Homo sapiens PITPNM2 – Membrane-associated phosphatidylinositol transfer protein 2 [Q9BZ72]

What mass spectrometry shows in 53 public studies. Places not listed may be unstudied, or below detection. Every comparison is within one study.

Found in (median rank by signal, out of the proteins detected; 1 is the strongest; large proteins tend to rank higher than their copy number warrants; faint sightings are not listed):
- IMR-32 cells; #460 of 3200 (1 study)
- DKFZ-BT40 cells; #730 of 5600 (1 study)
- DKFZ-BT66 cells; #1500 of 5700 (1 study)
- platelets; #1100 of 3300 (4 studies, 940 to 1400)
- prefrontal cortex; #1900 of 8500 (1 study)
- blood platelets; #1200 of 3700 (2 studies, 970 to 1500)
- NCI-H660 cells; #2300 of 9500 (1 study)
- iPSC-derived cortical neurons; #1800 of 4600 (1 study)
- heart; #1300 of 2000 (1 study)
- white matter; #2500 of 6900 (1 study)
- iPSC-derived neurons; #2900 of 7600 (2 studies, 2700 to 3100)
- renal proximal tubular epithelial cells (Homo sapiens with BK polyomavirus); #3000 of 7500 (1 study)
- renal proximal tubular epithelial cells; #3000 of 7500 (1 study)
- dentate gyrus; #2500 of 4900 (1 study)
- cerebral cortex; #2700 of 5600 (1 study)
- premotor cortex; #2300 of 3700 (1 study)
- peripheral blood mononuclear cells; #3000 of 6500 (2 studies, 2500 to 3500)
- NT2-D1 cells; #2700 of 4800 (1 study)
- temporal lobe; #2500 of 3800 (1 study)
- hippocampus; #2900 of 5000 (2 studies, 2800 to 3000)
- perirhinal cortex; #2900 of 4900 (1 study)
- temporal cortex; #2900 of 4800 (2 studies, 2400 to 3400)
- CA1 region of hippocampus; #3200 of 5300 (1 study)
- induced neurons; #4000 of 8000 (2 studies, 4000 to 4100)
- naive T cells; #3400 of 5400 (1 study)
- cardiac endothelial cells; #4600 of 8400 (1 study)
- memory T cells; #3700 of 5500 (1 study)
- liver endothelial cells; #4600 of 8400 (1 study)
- blood outgrowth endothelial cells; #4600 of 8300 (1 study)
- lung endothelial cells; #4800 of 8500 (1 study)
- Merkel cell carcinoma xenograft tumor (Homo sapiens with Mus musculus); #5600 of 11000 (1 study)
- iPSC-derived dopaminergic neurons; #5100 of 8800 (1 study)
- kidney endothelial cells; #5200 of 8500 (1 study)
- aortic endothelial cells; #5400 of 8600 (1 study)
- brain endothelial cells; #5800 of 8500 (1 study)
- HUVEC; #5800 of 8500 (1 study)
- D283 Med cells; #6300 of 9600 (1 study)
- HT-1080 cells; #6100 of 8900 (1 study)
- embryonic stem cells; #6200 of 8900 (1 study)
- SK-MEL-28 cells; #7100 of 11000 (1 study)

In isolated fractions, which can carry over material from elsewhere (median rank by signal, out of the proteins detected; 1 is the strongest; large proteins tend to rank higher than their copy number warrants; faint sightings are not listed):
- angular gyrus, sarkosyl-insoluble fraction; #1400 of 7500 (1 study)
- retinal pigment epithelium, mitochondria-enriched fraction; #1200 of 4100 (1 study)

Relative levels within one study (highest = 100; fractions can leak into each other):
- HCC1143 cells 100, MDA-MB-157 cells 72, HCC38 cells 65, BT-20 cells 63, down to SUM149PT cells 44
- COG-LL-319h cells 100, MOLT-3 cells 89, PF-382 cells 87, COG-LL-402h cells 82, down to KOPN-8 cells 17

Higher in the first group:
- proliferative early-passage human IMR90 lung fibroblasts | Inflachromene (5 days) vs untreated | 1.6-fold (n=3)
- proliferative early-passage human IMR90 lung fibroblasts | serum starvation (0.01% FBS, 1 day) vs complete medium | 1.7-fold (n=3)
- H9 human embryonic stem cells differentiating into induced neurons by NGN2 induction | day 4 vs day 0 of neuronal differentiation | 2.2-fold (n=2)
- H9 human embryonic stem cells differentiating into induced neurons by NGN2 induction | day 6 vs day 0 of neuronal differentiation | 2.9-fold (n=2)
- H9 human embryonic stem cells differentiating into induced neurons by NGN2 induction | day 8 vs day 0 of neuronal differentiation | 3.1-fold (n=2)
- H9 human embryonic stem cells differentiating into induced neurons by NGN2 induction | day 10 vs day 0 of neuronal differentiation | 3.4-fold (n=2)
- H9 human embryonic stem cells differentiating into induced neurons by NGN2 induction | day 12 vs day 0 of neuronal differentiation | 4.1-fold (n=2)
- human iPSC-derived cells carrying doxycycline-inducible NGN2, cultured feeder-free | day 7 of neuronal induction vs undifferentiated iPSCs | 3.2-fold (n=3)
- human iPSC-derived cells carrying doxycycline-inducible NGN2, cultured feeder-free | day 14 of neuronal induction vs undifferentiated iPSCs | 5.3-fold (n=3)
- human KOLF2.1J iPSCs differentiated into neurons in culture | day 3 of neuronal differentiation vs undifferentiated iPSCs | 4.5-fold (n=5)
- human KOLF2.1J iPSCs differentiated into neurons in culture | day 7 of neuronal differentiation vs undifferentiated iPSCs | 18-fold (n=5)
- human KOLF2.1J iPSCs differentiated into neurons in culture | day 10 of neuronal differentiation vs undifferentiated iPSCs | 45-fold (n=5)
- human KOLF2.1J iPSCs differentiated into neurons in culture | day 14 of neuronal differentiation vs undifferentiated iPSCs | 74-fold (n=5); this study has 2 more such comparisons
- early-stage non-small cell lung cancer tumours | large cell neuroendocrine carcinoma vs adenocarcinoma | 1.4-fold (n=10)
- human MDA-MB-231 triple-negative breast cancer cells | cisplatin-resistant vs cisplatin-sensitive | 2.4-fold (n=3)
- human OCI-Ly18 diffuse large B cell lymphoma cells | DOT1L inhibitor plus EZH2 inhibitor vs DMSO | 1.7-fold (n=4)
- human SH-SY5Y neuroblastoma cells | differentiation for 10 days vs undifferentiated, wild type | 2.1-fold (n=3)

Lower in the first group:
- embryoid bodies differentiated from human H9 embryonic stem cells vs human H9 embryonic stem cells | embryoid body differentiation vs undifferentiated stem cells | 1.4-fold (n=3)
- embryoid bodies differentiated from human HS980 embryonic stem cells vs human HS980 embryonic stem cells | embryoid body differentiation vs undifferentiated stem cells | 1.5-fold (n=3)
- proliferative early-passage human IMR90 lung fibroblasts | DMAG-17 (3 days) vs untreated | 1.7-fold (n=3)

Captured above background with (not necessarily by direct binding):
- BioID proximity-labelled proteins from human T-REx HEK293 cells | NS4B BioID vs negative control | 5.8-fold (n=4)

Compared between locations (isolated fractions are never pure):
- Homo sapiens | blood outgrowth endothelial cells vs umbilical vein endothelial cells, both untreated | 1.8-fold higher (n=3)

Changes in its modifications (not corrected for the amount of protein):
- S1277 phosphorylation (Q9BZ72): human A549 cells | HBSS starvation (1 h) vs fed DMEM | 2.2-fold higher (n=6)
- S1277 phosphorylation (Q9BZ72): washed blood platelets from healthy adult volunteers | CRP-XL (10 µg/ml, 5 min) vs resting | 2.9-fold higher (n=5)
- S1277 phosphorylation (Q9BZ72): human HaCaT cells | 10% serum (10 min) vs untreated | 2.9-fold higher (n=4)
- S1277 phosphorylation (Q9BZ72): human HepG2 cells | 10% serum (10 min) vs untreated | 1.7-fold lower (n=4)
- S1277 phosphorylation (Q9BZ72): human ML-1 cells | 10% serum (10 min) vs untreated | 2.1-fold higher (n=4)
- S1277 phosphorylation (Q9BZ72): human PANC-1 pancreatic carcinoma cells | vvDD-IL2 vaccinia virus infection vs mock | 2.4-fold higher (n=4)
- S1298 phosphorylation (Q9BZ72): human BT-474 cells | 10% serum (10 min) vs untreated | 16-fold higher (n=4)
- S1298 phosphorylation (Q9BZ72): human cardiac myocytes (HCM) in culture | 10% serum (10 min) vs untreated | 2.4-fold higher (n=4)
- S1298 phosphorylation (Q9BZ72): human ML-1 cells | 10% serum (10 min) vs untreated | 7.7-fold higher (n=4)
- S367 phosphorylation (Q9BZ72): washed blood platelets from healthy adult volunteers | CRP-XL (10 µg/ml, 5 min) vs resting | 1.4-fold lower (n=5)
- S368 phosphorylation (Q9BZ72): washed blood platelets from healthy adult volunteers | CRP-XL (10 µg/ml, 5 min) vs resting | 1.4-fold lower (n=5)
- S400 phosphorylation (Q9BZ72): washed blood platelets from healthy adult volunteers | CRP-XL (10 µg/ml, 5 min) vs resting | 2.5-fold lower (n=5)
- S400 phosphorylation (Q9BZ72): human BT-474 cells | 10% serum (10 min) vs untreated | 1.7-fold higher (n=4)
- S400 phosphorylation (Q9BZ72): human cardiac myocytes (HCM) in culture | 10% serum (10 min) vs untreated | 160-fold higher (n=4)
- S400 phosphorylation (Q9BZ72): human HepG2 cells | 10% serum (10 min) vs untreated | 170-fold higher (n=4)
- S644 phosphorylation (Q9BZ72): washed blood platelets from healthy adult volunteers | CRP-XL (10 µg/ml, 5 min) vs resting | 1.6-fold lower (n=5)
- S644 phosphorylation (Q9BZ72): human coronary artery endothelial cells in culture | VEGFA (5 min) vs untreated | 2.1-fold higher (n=4)
- S644 phosphorylation (Q9BZ72): human MIA PaCa-2 pancreatic cancer cells | MRTX1257 (24 h) vs DMSO | 1.6-fold higher (n=4)
- S867 phosphorylation (Q9BZ72): washed blood platelets from healthy adult volunteers | CRP-XL (10 µg/ml, 5 min) vs resting | 3.6-fold higher (n=5)
- S867 phosphorylation (Q9BZ72): human RPE-1 retinal pigment epithelial cells | DYRK1A(WT)-SFB overexpression vs parental | 1.6-fold higher (n=4)
- S880 phosphorylation (Q9BZ72): human cardiac myocytes (HCM) in culture | 10% serum (10 min) vs untreated | 48-fold higher (n=4)
- Y671 phosphorylation (Q9BZ72): human cardiac myocytes (HCM) in culture | 10% serum (10 min) vs untreated | 4-fold lower (n=4)